== GSK3B immunoprecipitation from human HCT116 colorectal cancer cells after 4 h of DMSO ==

GSK3B was pulled down with a mouse monoclonal antibody from human HCT116 colorectal cancer cells treated with DMSO (vehicle) for 4 hours. The comparison is against a mouse isotype IgG control. This served as the vehicle arm for a 4-hour treatment with the MEK1/2 inhibitor trametinib. GSK3B is a kinase of the beta-catenin destruction complex.

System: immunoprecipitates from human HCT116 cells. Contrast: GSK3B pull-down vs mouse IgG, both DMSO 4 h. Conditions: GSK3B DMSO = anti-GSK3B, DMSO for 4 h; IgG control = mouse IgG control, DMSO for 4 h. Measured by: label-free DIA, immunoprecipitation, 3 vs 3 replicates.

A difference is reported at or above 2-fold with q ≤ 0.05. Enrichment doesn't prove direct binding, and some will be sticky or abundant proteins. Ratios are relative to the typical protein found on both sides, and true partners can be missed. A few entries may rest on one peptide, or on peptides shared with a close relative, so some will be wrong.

Of 2099 proteins tested, 1 was enriched.

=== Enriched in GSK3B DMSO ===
gene,description,fold_change,replicates_agreeing,q
GSK3B,Glycogen synthase kinase-3 beta,450×,3/3,0.009

GSK3B itself is enriched several hundred-fold over the isotype control, while no co-purifying partner passed the significance threshold in this comparison, so the data mainly confirm capture of the bait.